Title: TGGT1_312090, ribosomal protein RPL23, Toxoplasma gondii

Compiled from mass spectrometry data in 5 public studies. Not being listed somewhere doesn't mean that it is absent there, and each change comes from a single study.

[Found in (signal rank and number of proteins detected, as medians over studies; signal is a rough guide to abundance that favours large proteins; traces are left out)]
tachyzoites	rank 550 of 4400 (3 studies, 200 to 740)
cultured cells	rank 430 of 2600 (1 study)

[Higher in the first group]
cultured human cells | Toxoplasma gondii infection vs uninfected | quantified only in infected (n=6)